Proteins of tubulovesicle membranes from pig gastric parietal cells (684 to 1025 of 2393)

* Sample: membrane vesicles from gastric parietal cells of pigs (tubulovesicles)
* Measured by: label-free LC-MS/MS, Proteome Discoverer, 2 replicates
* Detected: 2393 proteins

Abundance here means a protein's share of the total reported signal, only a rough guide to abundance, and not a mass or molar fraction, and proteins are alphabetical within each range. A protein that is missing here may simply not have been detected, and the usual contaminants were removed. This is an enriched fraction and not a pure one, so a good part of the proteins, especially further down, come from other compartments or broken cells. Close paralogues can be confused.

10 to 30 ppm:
Gene,Description
A0A287ARG2,UBC core domain-containing protein
A0A5G2QCF0,Trans-Golgi network integral membrane protein 2
A0A5G2QYS5,Glutathione S-transferase
A0A8W4FJH4,40S ribosomal protein S15a
A0ABB5UQ16,Ig-like domain-containing protein
A4GNT,"Alpha-1,4-N-acetylglucosaminyltransferase"
ABCB8,Mitochondrial potassium channel ATP-binding subunit
ABHD16A,Phosphatidylserine lipase ABHD16A
ABHD17B,Alpha/beta hydrolase domain-containing protein 17B
ADAM9,ADAM metallopeptidase domain 9
AFG3L2,AFG3 like matrix AAA peptidase subunit 2
AHCYL1,Adenosylhomocysteinase like 1
AK1,Adenylate kinase isoenzyme 1
AK3,"GTP:AMP phosphotransferase AK3, mitochondrial"
AKAP7,A-kinase anchoring protein 7
AKR1B1,Aldo-keto reductase family 1 member B1
ALDH7A1,Alpha-aminoadipic semialdehyde dehydrogenase
ANPEP,Aminopeptidase
AP1S1,AP complex subunit sigma
AP2A1,AP-2 complex subunit alpha
AP2B1,AP complex subunit beta
APOO,MICOS complex subunit
APOOL,MICOS complex subunit
APPL1,DCC-interacting protein 13-alpha
AQP4,Aquaporin-4
ARFIP1,ADP ribosylation factor interacting protein 1
ARFRP1,ADP-ribosylation factor-related protein 1
ARL6IP5,PRA1 family protein 3
ARPC1A,Actin-related protein 2/3 complex subunit
ARPC1B,Actin-related protein 2/3 complex subunit
ATP11C,Phospholipid-transporting ATPase
ATP2C1,Calcium-transporting ATPase
ATP5IF1,"ATPase inhibitor, mitochondrial"
ATP6V1A,V-type proton ATPase catalytic subunit A
ATP7B,P-type Cu(+) transporter
ATP8A1,Phospholipid-transporting ATPase
ATRN,Attractin
B4GALT1,"Beta-1,4-galactosyltransferase"
BAIAP2,BAR/IMD domain-containing adapter protein 2
BAK1,Bcl-2 homologous antagonist/killer
BPIFB1,BPI fold containing family B member 1
BPNT1,"3'(2'),5'-bisphosphate nucleotidase 1"
C9H1orf116,Chromosome 9 C1orf116 homolog
CAB39,Calcium-binding protein 39
CADM4,Cell adhesion molecule 4
CAPN1,Calpain-1 catalytic subunit
CAPNS1,Calpain small subunit 1
CAPZA1,F-actin-capping protein subunit alpha
CASP6,Caspase-6
CAT,Catalase
CAVIN1,Caveolae associated protein 1
CCDC170,Coiled-coil domain containing 170
CCKAR,Cholecystokinin receptor type A
CCNY,Cyclin Y
CCT3,T-complex protein 1 subunit gamma
CCT5,T-complex protein 1 subunit epsilon
CCT6A,Chaperonin containing TCP1 subunit 6A
CD276,CD276 antigen
CD82,Tetraspanin
CDC37,Hsp90 co-chaperone Cdc37
CDC42SE1,CDC42 small effector protein 1
CHGA,Chromogranin-A
CHMP4B,Charged multivesicular body protein 4B
CHMP6,Charged multivesicular body protein 6
CISD2,CDGSH iron-sulfur domain-containing protein 2
CLIC4,Chloride intracellular channel protein
CMTM6,CKLF like MARVEL transmembrane domain containing 6
CNDP2,Cytosolic non-specific dipeptidase
CNN3,Calponin
CNNM3,Metal transporter
COA3,Cytochrome c oxidase assembly factor 3
COX17,Cytochrome c oxidase copper chaperone
COX7A2,"Cytochrome c oxidase subunit 7A2, mitochondrial"
COX7C,"Cytochrome c oxidase subunit 7C, mitochondrial"
CPNE1,Copine-1
CPOX,"Oxygen-dependent coproporphyrinogen-III oxidase, mitochondrial"
CPT2,"Carnitine O-palmitoyltransferase 2, mitochondrial"
CSNK1G3,non-specific serine/threonine protein kinase
CTSD,Cathepsin D
CUL3,Cullin-3
CYB5A,Cytochrome b5
CYB5B,Cytochrome b5
CYBRD1,Plasma membrane ascorbate-dependent reductase CYBRD1
CYP20A1,Cytochrome P450 family 20 subfamily A member 1
DAD1,Dolichyl-diphosphooligosaccharide--protein glycosyltransferase subunit DAD1
DDX17,RNA helicase
DDX39B,Spliceosome RNA helicase DDX39B
DECR1,"2,4-dienoyl-CoA reductase [(3E)-enoyl-CoA-producing], mitochondrial"
DHRS1,Dehydrogenase/reductase 1
DHRS7,Dehydrogenase/reductase 7
DIABLO,Diablo IAP-binding mitochondrial protein
DLD,Dihydrolipoyl dehydrogenase
DMD,Dystrophin
DPYSL2,Dihydropyrimidinase-related protein 2
DSTN,"Destrin, actin depolymerizing factor"
DTNA,Dystrobrevin
DYSF,Dysferlin
EEPD1,Endonuclease/exonuclease/phosphatase family domain-containing protein 1
EFNB1,Ephrin-B1
EGF,Pro-epidermal growth factor
EML2,EMAP like 2
ENDOG,Endonuclease
ENPP4,bis(5'-adenosyl)-triphosphatase
EPB41,Protein 4.1
EPHB3,Ephrin type-B receptor 3
ERBIN,Erbin
ESD,S-formylglutathione hydrolase
ESYT1,Extended synaptotagmin-1
F2,Prothrombin
FABP5,Fatty acid binding protein 5
FAM136A,Protein FAM136A
FASN,Fatty acid synthase
FCER1G,High affinity immunoglobulin epsilon receptor subunit gamma
FCGRT,IgG receptor FcRn large subunit p51
FER1L6,Fer-1 like family member 6
FIS1,Mitochondrial fission 1 protein
FKBP4,peptidylprolyl isomerase
FOLR2,Folate receptor 2 (fetal)
FUT2,"Galactoside alpha-(1,2)-fucosyltransferase 2"
FXYD3,FXYD domain-containing ion transport regulator
GALM,Galactose mutarotase
GALNT2,Polypeptide N-acetylgalactosaminyltransferase
GALNT3,Polypeptide N-acetylgalactosaminyltransferase
GC,Vitamin D-binding protein
GDI1,Rab GDP dissociation inhibitor
GKN3,Gastrokine-3
GLO1,Lactoylglutathione lyase
GMPR2,GMP reductase
GNAZ,Guanine nucleotide-binding protein G(z) subunit alpha
GNG10,Guanine nucleotide-binding protein subunit gamma
GNG2,Guanine nucleotide-binding protein subunit gamma
GNG5,Guanine nucleotide-binding protein subunit gamma
GOT2,Aspartate aminotransferase
GPD2,Glycerol-3-phosphate dehydrogenase
GPR39,G-protein coupled receptor 39
H1-3,Histone H2B
H2AX,Histone H2A
HINT1,Histidine triad nucleotide binding protein 1
HNRNPD,Heterogeneous nuclear ribonucleoprotein D0
HNRNPM,Heterogeneous nuclear ribonucleoprotein M
HP,Haptoglobin
HPCAL1,Hippocalcin-like protein 1
HSD17B12,Very-long-chain 3-oxoacyl-CoA reductase
HSPA4,Heat shock 70 kDa protein 4
HYCC1,Hyccin
IDH1,Isocitrate dehydrogenase
INPP5A,inositol-polyphosphate 5-phosphatase
IST1,IST1 homolog
ITGB5,Integrin beta
KIAA2013,KIAA2013
KIF13B,Kinesin-like protein
KIF5B,Kinesin-like protein
LAMP1,Lysosome-associated membrane glycoprotein 1
LARS1,"Leucine--tRNA ligase, cytoplasmic"
LGALS9,Galectin
LOC100525572,Ig-like domain-containing protein
LOC100624149,Eukaryotic translation initiation factor 2 subunit 3
LRRC1,Leucine-rich repeat-containing protein 1
LUM,Lumican
LYPLA1,Acyl-protein thioesterase 1
MAGT1,Dolichyl-diphosphooligosaccharide--protein glycosyltransferase subunit MAGT1
MAN1A2,"alpha-1,2-Mannosidase"
MAN1B1,"alpha-1,2-Mannosidase"
MAPK1,Mitogen-activated protein kinase
MARCKS,Myristoylated alanine-rich C-kinase substrate
MCAM,Cell surface glycoprotein MUC18
MCU,Calcium uniporter protein
MFN2,Mitofusin 2
MICOS13,MICOS complex subunit MIC13
MLEC,Malectin
MPC1,Mitochondrial pyruvate carrier
MPC2,Mitochondrial pyruvate carrier
MPP7,MAGUK p55 scaffold protein 7
MPZL1,Myelin protein zero like 1
MT-ND5,NADH-ubiquinone oxidoreductase chain 5
MYL12A,Myosin light chain 12A
MYO1B,Unconventional myosin-Ib
MYO1D,Unconventional myosin-Id
MYRF,Myelin regulatory factor
NAALADL2,N-acetylated alpha-linked acidic dipeptidase like 2
NANS,N-acetylneuraminate-9-phosphate synthase
NAXD,ATP-dependent (S)-NAD(P)H-hydrate dehydratase
NCEH1,Neutral cholesterol ester hydrolase 1
NDRG2,Protein NDRG2
NDUFA2,NADH dehydrogenase [ubiquinone] 1 alpha subcomplex subunit 2
NDUFA7,NADH dehydrogenase [ubiquinone] 1 alpha subcomplex subunit 7
NDUFB6,NADH dehydrogenase [ubiquinone] 1 beta subcomplex subunit 6
NDUFB7,NADH dehydrogenase [ubiquinone] 1 beta subcomplex subunit 7
NDUFS1,"NADH-ubiquinone oxidoreductase 75 kDa subunit, mitochondrial"
NDUFS5,NADH dehydrogenase [ubiquinone] iron-sulfur protein 5
NDUFV1,"NADH dehydrogenase [ubiquinone] flavoprotein 1, mitochondrial"
NHERF2,Na(+)/H(+) exchange regulatory cofactor NHE-RF
NPM1,Nucleophosmin
NT5E,5'-nucleotidase
OAS2,2'-5' oligoadenylate synthase
ORM1,Alpha-1-acid glycoprotein
P15980,"SLA class II histocompatibility antigen, DQ haplotype C alpha chain"
P62802,Histone H4
PALS1,Protein PALS1
PCBP2,Poly(rC) binding protein 2
PCYOX1,Prenylcysteine oxidase 1
PDCD10,Programmed cell death protein 10
PDCD6,Programmed cell death protein 6
PECAM1,Platelet endothelial cell adhesion molecule
PEPD,Xaa-Pro dipeptidase
PFKM,ATP-dependent 6-phosphofructokinase
PGB,Pepsin B
PGM2,Phosphoglucomutase 2
PGRMC2,Membrane-associated progesterone receptor component 1
PLG,Plasminogen
PLPP3,Phospholipid phosphatase 3
PMM2,Phosphomannomutase
PPA1,inorganic diphosphatase
PPID,Peptidyl-prolyl cis-trans isomerase D
PPP1CB,Serine/threonine-protein phosphatase
PRDX4,thioredoxin-dependent peroxiredoxin
PRKAA1,5'-AMP-activated protein kinase catalytic subunit alpha-1
PRKAG1,5'-AMP-activated protein kinase subunit gamma-1
PRSS8,Serine protease 8
PSAT1,Phosphoserine aminotransferase
PSMA6,Proteasome subunit alpha type
PSMA7,Proteasome subunit alpha type
PSMB1,Proteasome subunit beta
PTGES3,Prostaglandin E synthase 3
PTK7,Inactive tyrosine-protein kinase 7
PTMA,Prothymosin alpha
PTP4A1,Protein tyrosine phosphatase 4A1
PTRH2,"Peptidyl-tRNA hydrolase 2, mitochondrial"
PTTG1IP,PTTG1 interacting protein
QSOX2,Sulfhydryl oxidase
RAB20,Ras-related protein Rab-20
RAB22A,"RAB22A, member RAS oncogene family"
RAB29,Ras-related protein Rab
RAB2B,"RAB2B, member RAS onco family"
RAB43,Ras-related protein Rab-43
RAB4B,Ras-related protein Rab-4
RAB8B,small monomeric GTPase
RABAC1,PRA1 family protein
RACK1,Small ribosomal subunit protein RACK1
RDH11,NADP-retinol dehydrogenase
RDH14,Retinol dehydrogenase 14
RFFL,RING-type E3 ubiquitin transferase
RHOT1,Ras homolog gene family member T1
RIDA,2-iminobutanoate/2-iminopropanoate deaminase
RNPEP,Aminopeptidase B
RP2,Protein XRP2
RPL13,60S ribosomal protein L13
RPL13A,Large ribosomal subunit protein uL13
RPL15,Ribosomal protein L15
RPL17,Large ribosomal subunit protein uL22
RPL18,Large ribosomal subunit protein eL18
RPL23,Large ribosomal subunit protein uL14
RPL23A,Large ribosomal subunit protein uL23
RPL24,Large ribosomal subunit protein eL24
RPL26,Ribosomal protein L26
RPL27A,Large ribosomal subunit protein uL15
RPL28,Large ribosomal subunit protein eL28
RPL3,Large ribosomal subunit protein uL3
RPL30,Large ribosomal subunit protein eL30
RPL34,Large ribosomal subunit protein eL34
RPL35,Large ribosomal subunit protein uL29
RPL37A,Large ribosomal subunit protein eL43
RPL38,Large ribosomal subunit protein eL38
RPL5,Large ribosomal subunit protein uL18
RPL8,Large ribosomal subunit protein uL2
RPS10,Small ribosomal subunit protein eS10
RPS12,Small ribosomal subunit protein eS12
RPS13,Small ribosomal subunit protein uS15
RPS18,Small ribosomal subunit protein uS13
RPS23,Small ribosomal subunit protein uS12
RPS28,Small ribosomal subunit protein eS28
RPS3A,Small ribosomal subunit protein eS1
RPS5,Small ribosomal subunit protein uS7
RPS6KA1,Ribosomal protein S6 kinase
RPSA,Small ribosomal subunit protein uS2
RUVBL1,RuvB-like helicase
S100A11,Protein S100
S100A6,Protein S100
SACM1L,Phosphatidylinositol-3-phosphatase SAC1
SAR1A,Small COPII coat GTPase SAR1A
SDC2,Syndecan
SDCBP,Syndecan binding protein
SDHC,"Succinate dehydrogenase cytochrome b560 subunit, mitochondrial"
SEC31A,Protein transport protein Sec31A
SEC61A1,SEC61 translocon subunit alpha 1
SEC61B,Protein transport protein Sec61 subunit beta
SEPTIN2,Septin
SEPTIN7,Septin
SEPTIN9,Septin 9
SGCD,Sarcoglycan delta
SLC16A10,Monocarboxylate transporter 10
SLC25A12,Solute carrier family 25 member 12
SLC25A20,Mitochondrial carnitine/acylcarnitine carrier protein
SLC25A46,Mitochondrial outer membrane protein SLC25A46
SLK,non-specific serine/threonine protein kinase
SNTB2,Beta-2-syntrophin
SNX2,Sorting nexin-2
SNX6,Sorting nexin
SORD,Sorbitol dehydrogenase
SORT1,Sortilin
SPCS2,Signal peptidase complex subunit 2
SPINT2,Kunitz-type protease inhibitor 2
SPR,Sepiapterin reductase
SPRYD7,SPRY domain-containing protein 7
SQOR,"Sulfide:quinone oxidoreductase, mitochondrial"
SRM,Spermidine synthase
SRPRB,Signal recognition particle receptor subunit beta
SSR1,Translocon-associated protein subunit alpha
ST6GAL1,"Beta-galactoside alpha-2,6-sialyltransferase 1"
STT3B,Dolichyl-diphosphooligosaccharide--protein glycosyltransferase subunit STT3B
STX19,Syntaxin-19
SUSD2,Sushi domain containing 2
SYNGR1,Synaptogyrin
SYNJ2BP,Synaptojanin-2-binding protein
SYTL4,Synaptotagmin-like protein 4
TALDO1,Transaldolase
TARS1,threonine--tRNA ligase
TCP1,T-complex protein 1 subunit alpha
TIMM8A,Mitochondrial import inner membrane translocase subunit
TJP2,Tight junction protein 2
TMED4,Transmembrane p24 trafficking protein 4
TMED7,Transmembrane emp24 domain-containing protein 7
TMEM109,Transmembrane protein 109
TMEM30B,Cell cycle control protein
TMEM50B,Transmembrane protein 50B
TMEM98,Transmembrane protein 98
TMPRSS2,Transmembrane protease serine 2
TMT1A,Thiol methyltransferase 1A
TOMM40,Translocase of outer mitochondrial membrane 40
TPD52,Tumor protein D52
TPT1,Translationally-controlled tumor protein
TRPM4,Transient receptor potential cation channel subfamily M member 4
TTC7B,Tetratricopeptide repeat protein 7B
TWF1,Twinfilin-1
UBE2V1,Ubiquitin conjugating enzyme E2 V1
UBTD1,Ubiquitin domain containing 1
UGDH,UDP-glucose 6-dehydrogenase
USO1,General vesicular transport factor p115
VAMP7,Vesicle-associated membrane protein 7
VAPA,Vesicle-associated membrane protein-associated protein A
VTA1,Vacuolar protein sorting-associated protein VTA1 homolog
YWHAG,Tyrosine 3-monooxygenase/tryptophan 5-monooxygenase activation protein gamma